**Human stool proteome from patients with active inflammatory bowel disease and symptomatic non-IBD patients (rows 1–186 of 373)**

Stool specimens originally collected for clinical fecal calprotectin testing were analysed by label-free data-independent acquisition (SWATH) mass spectrometry. They came from patients with active inflammatory bowel disease (Crohn's disease or ulcerative colitis) and from patients with similar bowel symptoms but no IBD, and here both groups are pooled. Calprotectin, the current clinical marker, is the S100A8/S100A9 complex released mainly by neutrophils in the inflamed gut.

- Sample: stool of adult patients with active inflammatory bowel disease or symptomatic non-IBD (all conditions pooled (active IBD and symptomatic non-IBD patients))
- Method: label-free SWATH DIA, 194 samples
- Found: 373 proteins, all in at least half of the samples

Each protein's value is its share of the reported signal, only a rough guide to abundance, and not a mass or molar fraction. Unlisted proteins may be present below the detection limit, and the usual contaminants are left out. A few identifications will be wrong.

| rank | symbol | protein | share (%) | found in |
| --- | --- | --- | --- | --- |
| 1 | CELA3A | Chymotrypsin-like elastase family member 3A | 15 | 194/194 |
| 2 | CTRC | Chymotrypsin-C | 11 | 194/194 |
| 3 | IGKC | Immunoglobulin kappa constant | 5.3 | 194/194 |
| 4 | CPA1 | Carboxypeptidase A1 | 5.2 | 194/194 |
| 5 | AMY2A/AMY2B | Pancreatic alpha-amylase | 3.4 | 194/194 |
| 6 | FCGBP | IgGFc-binding protein | 3 | 194/194 |
| 7 | CELA2A | Chymotrypsin-like elastase family member 2A | 2.8 | 193/194 |
| 8 | CPB1 | Carboxypeptidase B | 2.4 | 194/194 |
| 9 | CELA3B | Chymotrypsin-like elastase family member 3B | 2.4 | 194/194 |
| 10 | SERPINA1 | Alpha-1-antitrypsin | 2.2 | 194/194 |
| 11 | PIGR | Polymeric immunoglobulin receptor | 1.9 | 194/194 |
| 12 | IGHA2 | Immunoglobulin heavy constant alpha 2 | 1.7 | 194/194 |
| 13 | GAPDH | Glyceraldehyde-3-phosphate dehydrogenase | 1.7 | 194/194 |
| 14 | PLA2G1B | Phospholipase A2 | 1.5 | 194/194 |
| 15 | AMY2B | Alpha-amylase 2B | 1.3 | 194/194 |
| 16 | APOB | Apolipoprotein B-100 | 1.3 | 168/194 |
| 17 | PRSS2 | Trypsin-2 | 1.3 | 194/194 |
| 18 | CTRB1/CTRB2 | Chymotrypsinogen B | 1.2 | 194/194 |
| 19 | DMBT1 | Scavenger receptor cysteine-rich domain-containing protein DMBT1 | 1 | 194/194 |
| 20 | ATP1A1 | Sodium/potassium-transporting ATPase subunit alpha-1 | 0.95 | 184/194 |
| 21 | JCHAIN | Immunoglobulin J chain | 0.95 | 194/194 |
| 22 | IGHA1 | Immunoglobulin heavy constant alpha 1 | 0.83 | 194/194 |
| 23 | KLK1 | Kallikrein-1 | 0.76 | 192/194 |
| 24 | CLCA1 | Calcium-activated chloride channel regulator 1 | 0.75 | 194/194 |
| 25 | S100A9 | Protein S100-A9 | 0.7 | 194/194 |
| 26 | CDHR2 | Cadherin-related family member 2 | 0.66 | 194/194 |
| 27 | ALPI | Intestinal-type alkaline phosphatase | 0.64 | 194/194 |
| 28 | ACTB/ACTA1 | Actin, cytoplasmic 1 | 0.59 | 193/194 |
| 29 | MGAM | Maltase-glucoamylase | 0.55 | 192/194 |
| 30 | ALPP/ALPI/ALPG | Alkaline phosphatase, placental type | 0.54 | 193/194 |
| 31 | ZG16 | Zymogen granule membrane protein 16 | 0.53 | 194/194 |
| 32 | ENPP7 | Ectonucleotide pyrophosphatase/phosphodiesterase family member 7 | 0.5 | 192/194 |
| 33 | IGLC3 | Immunoglobulin lambda constant 3 | 0.5 | 193/194 |
| 34 | AMY1B/AMY1C/AMY1A | Alpha-amylase 1B | 0.49 | 193/194 |
| 35 | DEFA1/DEFA3 | Neutrophil defensin 1 | 0.49 | 194/194 |
| 36 | PRSS1 | Serine protease 1 | 0.47 | 193/194 |
| 37 | CEACAM7 | Cell adhesion molecule CEACAM7 | 0.46 | 191/194 |
| 38 | CEACAM5 | Cell adhesion molecule CEACAM5 | 0.46 | 192/194 |
| 39 | MUC2 | Mucin-2 | 0.45 | 194/194 |
| 40 | GP2 | Pancreatic secretory granule membrane major glycoprotein GP2 | 0.42 | 185/194 |
| 41 | DPEP1 | Dipeptidase 1 | 0.42 | 193/194 |
| 42 | VIL1 | Villin-1 | 0.41 | 191/194 |
| 43 | IGKV3D-20/IGKV3-20 | Immunoglobulin kappa variable 3D-20 | 0.41 | 191/194 |
| 44 | CLPS | Colipase | 0.39 | 193/194 |
| 45 | S100A8 | Protein S100-A8 | 0.39 | 194/194 |
| 46 | ERAP1 | Endoplasmic reticulum aminopeptidase 1 | 0.37 | 139/194 |
| 47 | LGALS4 | Galectin-4 | 0.33 | 194/194 |
| 48 | MEP1A | Meprin A subunit alpha | 0.32 | 193/194 |
| 49 | IGKV2D-29/IGKV2D-30/IGKV2-29/… | Immunoglobulin kappa variable 2D-29 | 0.3 | 194/194 |
| 50 | TTN | Titin | 0.3 | 194/194 |
| 51 | SRCIN1 | SRC kinase signaling inhibitor 1 | 0.3 | 182/194 |
| 52 | SOD1 | Superoxide dismutase [Cu-Zn] | 0.29 | 186/194 |
| 53 | CUZD1 | CUB and zona pellucida-like domain-containing protein 1 | 0.29 | 193/194 |
| 54 | TTR | Transthyretin | 0.28 | 180/194 |
| 55 | IGKV1-27 | Immunoglobulin kappa variable 1-27 | 0.27 | 168/194 |
| 56 | C4A/C4B | Complement C4-A | 0.27 | 174/194 |
| 57 | ANPEP | Aminopeptidase N | 0.27 | 192/194 |
| 58 | GAPDHS | Glyceraldehyde-3-phosphate dehydrogenase, testis-specific | 0.26 | 142/194 |
| 59 | IGKV4-1 | Immunoglobulin kappa variable 4-1 | 0.26 | 188/194 |
| 60 | MYL1 | Myosin light chain 1/3, skeletal muscle isoform | 0.24 | 184/194 |
| 61 | ACTA1 | Actin, alpha skeletal muscle | 0.23 | 180/194 |
| 62 | SELENBP1 | Methanethiol oxidase | 0.23 | 194/194 |
| 63 | SERPINA3 | Alpha-1-antichymotrypsin | 0.23 | 194/194 |
| 64 | IGHM | Immunoglobulin heavy constant mu | 0.23 | 193/194 |
| 65 | IGHV4-34/IGHV4-38-2 | Immunoglobulin heavy variable 4-34 | 0.23 | 194/194 |
| 66 | ASAH2 | Neutral ceramidase | 0.22 | 194/194 |
| 67 | IGLL5 | Immunoglobulin lambda-like polypeptide 5 | 0.21 | 183/194 |
| 68 | DPP4 | Dipeptidyl peptidase 4 | 0.21 | 192/194 |
| 69 | ALB | Albumin | 0.21 | 189/194 |
| 70 | TMPRSS15 | Enteropeptidase | 0.21 | 189/194 |
| 71 | REG1A | Lithostathine-1-alpha | 0.2 | 183/194 |
| 72 | CPA2 | Carboxypeptidase A2 | 0.2 | 194/194 |
| 73 | ITGA4 | Integrin alpha-4 | 0.19 | 126/194 |
| 74 | CLASP1 | CLIP-associating protein 1 | 0.17 | 131/194 |
| 75 | ITLN1 | Intelectin-1 | 0.17 | 194/194 |
| 76 | SPEN | Msx2-interacting protein | 0.16 | 169/194 |
| 77 | ANXA5 | Annexin A5 | 0.16 | 184/194 |
| 78 | ITLN2 | Intelectin-2 | 0.15 | 193/194 |
| 79 | XPNPEP2 | Xaa-Pro aminopeptidase 2 | 0.14 | 191/194 |
| 80 | IGKV3D-11/IGKV3-11 | Immunoglobulin kappa variable 3D-11 | 0.14 | 189/194 |
| 81 | IGKV1D-13/IGKV1-13 | Immunoglobulin kappa variable 1D-13 | 0.14 | 118/194 |
| 82 | TUFM | Elongation factor Tu, mitochondrial | 0.14 | 177/194 |
| 83 | CA1 | Carbonic anhydrase 1 | 0.14 | 192/194 |
| 84 | OVCH2 | Ovochymase-2 | 0.14 | 129/194 |
| 85 | H4C1 | Histone H4 | 0.13 | 184/194 |
| 86 | LYZ | Lysozyme C | 0.13 | 180/194 |
| 87 | LTF | Lactotransferrin | 0.13 | 188/194 |
| 88 | IGHG1 | Immunoglobulin heavy constant gamma 1 | 0.12 | 168/194 |
| 89 | BRCA2 | Breast cancer type 2 susceptibility protein | 0.12 | 126/194 |
| 90 | IGHV3-7 | Immunoglobulin heavy variable 3-7 | 0.12 | 190/194 |
| 91 | LGALS3BP | Galectin-3-binding protein | 0.12 | 194/194 |
| 92 | CENPE | Centromere-associated protein E | 0.11 | 144/194 |
| 93 | CEACAM1 | Cell adhesion molecule CEACAM1 | 0.11 | 187/194 |
| 94 | SLC26A3 | Chloride anion exchanger | 0.11 | 184/194 |
| 95 | IGKV3-20 | Immunoglobulin kappa variable 3-20 | 0.1 | 166/194 |
| 96 | COL26A1 | Collagen alpha-1(XXVI) chain | 0.1 | 125/194 |
| 97 | IGHV1-69 | Immunoglobulin heavy variable 1-69 | 0.099 | 185/194 |
| 98 | LCN2 | Neutrophil gelatinase-associated lipocalin | 0.095 | 187/194 |
| 99 | PNLIP | Pancreatic triacylglycerol lipase | 0.095 | 193/194 |
| 100 | ZNF790 | Zinc finger protein 790 | 0.092 | 158/194 |
| 101 | OLFM4 | Olfactomedin-4 | 0.09 | 175/194 |
| 102 | PRTN3 | Myeloblastin | 0.09 | 180/194 |
| 103 | OSBPL7 | Oxysterol-binding protein-related protein 7 | 0.088 | 168/194 |
| 104 | MME | Neprilysin | 0.087 | 193/194 |
| 105 | MEP1B | Meprin A subunit beta | 0.087 | 181/194 |
| 106 | PSAP | Prosaposin | 0.085 | 172/194 |
| 107 | SERPINB1 | Leukocyte elastase inhibitor | 0.083 | 171/194 |
| 108 | IGHV6-1 | Immunoglobulin heavy variable 6-1 | 0.083 | 175/194 |
| 109 | ATP2A1 | Sarcoplasmic/endoplasmic reticulum calcium ATPase 1 | 0.083 | 181/194 |
| 110 | SERPINC1 | Antithrombin-III | 0.081 | 192/194 |
| 111 | ACE | Angiotensin-converting enzyme | 0.078 | 171/194 |
| 112 | TFF3 | Trefoil factor 3 | 0.077 | 191/194 |
| 113 | IGHV3-30/IGHV3-30-5 | Immunoglobulin heavy variable 3-30 | 0.075 | 178/194 |
| 114 | ACADVL | Very long-chain specific acyl-CoA dehydrogenase, mitochondrial | 0.071 | 176/194 |
| 115 | FHL1 | Four and a half LIM domains protein 1 | 0.07 | 173/194 |
| 116 | AZU1 | Azurocidin | 0.069 | 154/194 |
| 117 | CDH1 | Cadherin-1 | 0.069 | 188/194 |
| 118 | SI | Sucrase-isomaltase, intestinal | 0.068 | 190/194 |
| 119 | MPO | Myeloperoxidase | 0.067 | 162/194 |
| 120 | PLG | Plasminogen | 0.067 | 176/194 |
| 121 | NAALADL1 | Aminopeptidase NAALADL1 | 0.066 | 190/194 |
| 122 | CRNN | Cornulin | 0.064 | 137/194 |
| 123 | ANXA2 | Annexin A2 | 0.064 | 182/194 |
| 124 | UBB/UBC/RPS27A/… | Polyubiquitin-B | 0.063 | 181/194 |
| 125 | CKMT1A | Creatine kinase U-type, mitochondrial | 0.063 | 177/194 |
| 126 | DSP | Desmoplakin | 0.063 | 181/194 |
| 127 | ATP5F1B | ATP synthase F(1) complex subunit beta, mitochondrial | 0.062 | 136/194 |
| 128 | CKM | Creatine kinase M-type | 0.062 | 178/194 |
| 129 | MUC6 | Mucin-6 | 0.058 | 180/194 |
| 130 | S100A4 | Protein S100-A4 | 0.057 | 170/194 |
| 131 | TFF2 | Trefoil factor 2 | 0.057 | 136/194 |
| 132 | LAMP2 | Lysosome-associated membrane glycoprotein 2 | 0.057 | 186/194 |
| 133 | FTH1 | Ferritin heavy chain | 0.057 | 182/194 |
| 134 | FTL | Ferritin light chain | 0.057 | 186/194 |
| 135 | HBD/HBB | Hemoglobin subunit delta | 0.056 | 172/194 |
| 136 | MYO1A | Unconventional myosin-Ia | 0.055 | 151/194 |
| 137 | SIAE | Sialate O-acetylesterase | 0.055 | 191/194 |
| 138 | CDHR5 | Cadherin-related family member 5 | 0.053 | 168/194 |
| 139 | KRT8 | Keratin, type II cytoskeletal 8 | 0.053 | 152/194 |
| 140 | FABP1 | Fatty acid-binding protein, liver | 0.052 | 131/194 |
| 141 | ORM1 | Alpha-1-acid glycoprotein 1 | 0.052 | 168/194 |
| 142 | IGHV3-74/IGHV3-7 | Immunoglobulin heavy variable 3-74 | 0.051 | 138/194 |
| 143 | AZGP1 | Zinc-alpha-2-glycoprotein | 0.051 | 190/194 |
| 144 | SERPINB6 | Serpin B6 | 0.051 | 188/194 |
| 145 | MUC5AC | Mucin-5AC | 0.051 | 189/194 |
| 146 | MYH7/MYH6 | Myosin-7 | 0.05 | 149/194 |
| 147 | CTSG | Cathepsin G | 0.05 | 142/194 |
| 148 | PLA2G2A | Phospholipase A2, membrane associated | 0.047 | 190/194 |
| 149 | FLNC | Filamin-C | 0.047 | 152/194 |
| 150 | APOD | Apolipoprotein D | 0.046 | 175/194 |
| 151 | DEFA5 | Defensin alpha 5 | 0.045 | 168/194 |
| 152 | IGLV8-61 | Immunoglobulin lambda variable 8-61 | 0.044 | 159/194 |
| 153 | CEACAM6 | Cell adhesion molecule CEACAM6 | 0.044 | 182/194 |
| 154 | HBB | Hemoglobin subunit beta | 0.043 | 154/194 |
| 155 | TPM3/TPM2/TPM1 | Tropomyosin alpha-3 chain | 0.043 | 149/194 |
| 156 | LRP1B | Low-density lipoprotein receptor-related protein 1B | 0.043 | 175/194 |
| 157 | SMPDL3B | Acid sphingomyelinase-like phosphodiesterase 3b | 0.042 | 193/194 |
| 158 | IGLV1-51 | Immunoglobulin lambda variable 1-51 | 0.042 | 167/194 |
| 159 | MYL11 | Myosin regulatory light chain 11 | 0.041 | 163/194 |
| 160 | PRSS3 | Trypsin-3 | 0.041 | 171/194 |
| 161 | H3C1/H3-3A/H3-4/… | Histone H3.1 | 0.04 | 161/194 |
| 162 | ENO3 | Beta-enolase | 0.04 | 161/194 |
| 163 | CTRB2 | Chymotrypsinogen B2 | 0.039 | 176/194 |
| 164 | CELA2B | Chymotrypsin-like elastase family member 2B | 0.038 | 173/194 |
| 165 | APCS | Serum amyloid P-component | 0.037 | 186/194 |
| 166 | IGKV2-28/IGKV2D-28 | Immunoglobulin kappa variable 2-28 | 0.037 | 145/194 |
| 167 | IGKV2D-24 | Probable non-functional immunoglobulin kappa variable 2D-24 | 0.037 | 180/194 |
| 168 | IGKV1-5 | Immunoglobulin kappa variable 1-5 | 0.037 | 169/194 |
| 169 | HBA1 | Hemoglobin subunit alpha | 0.037 | 142/194 |
| 170 | IGHV3-23 | Immunoglobulin heavy variable 3-23 | 0.036 | 184/194 |
| 171 | S100A6 | Protein S100-A6 | 0.036 | 141/194 |
| 172 | KIF27 | Kinesin-like protein KIF27 | 0.035 | 138/194 |
| 173 | TREH | Trehalase | 0.035 | 153/194 |
| 174 | CA4 | Carbonic anhydrase 4 | 0.035 | 189/194 |
| 175 | HSPA1A/HSPA1B | Heat shock 70 kDa protein 1A | 0.035 | 133/194 |
| 176 | ACY1 | Aminoacylase-1 | 0.035 | 169/194 |
| 177 | LYST | Lysosomal-trafficking regulator | 0.034 | 112/194 |
| 178 | HNRNPCL2/HNRNPCL3/HNRNPCL4 | Heterogeneous nuclear ribonucleoprotein C-like 2 | 0.033 | 134/194 |
| 179 | SMR3B | Submaxillary gland androgen-regulated protein 3B | 0.033 | 151/194 |
| 180 | MYH1 | Myosin-1 | 0.033 | 171/194 |
| 181 | C3 | Complement C3 | 0.033 | 169/194 |
| 182 | KRT18 | Keratin, type I cytoskeletal 18 | 0.033 | 168/194 |
| 183 | SLC26A2 | Sulfate transporter | 0.032 | 155/194 |
| 184 | RPS6KA1 | Ribosomal protein S6 kinase alpha-1 | 0.032 | 149/194 |
| 185 | MUC5B | Mucin-5B | 0.031 | 185/194 |
| 186 | VNN1 | Pantetheinase | 0.03 | 178/194 |

Pancreatic digestive enzymes lead the list: elastases, chymotrypsin-C, carboxypeptidases A1 and B, pancreatic amylase and phospholipase A2. Secretory IgA components (polymeric immunoglobulin receptor, J chain, IgA heavy chains) follow, along with goblet-cell mucus proteins such as FCGBP, CLCA1, ZG16 and MUC2, and brush-border enzymes shed from the small intestine such as intestinal alkaline phosphatase, maltase-glucoamylase and sucrase-isomaltase. Values are each protein's share of the total human protein signal, not absolute amounts. Only human proteins were quantified, so bacterial and dietary proteins, which make up much of stool, are not represented.